Title: A0A3Q2TXU7 – Uncharacterized protein in Gallus gallus

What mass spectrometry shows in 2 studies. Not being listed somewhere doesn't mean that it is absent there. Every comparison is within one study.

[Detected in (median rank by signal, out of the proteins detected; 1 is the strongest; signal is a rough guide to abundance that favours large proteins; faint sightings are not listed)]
chondrogenic micromass culture	no. 4000 of 5900 (1 study)

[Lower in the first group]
day 6 vs day 1 of chondrogenic culture [chondrogenic micromass cultures from chicken embryonic limb bud chondroprogenitor cells]: 2.2-fold (n=3)

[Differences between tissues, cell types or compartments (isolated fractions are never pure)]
migrasomes (collagen) vs cell body [Gallus gallus embryo cells]: 1.9-fold higher (n=3)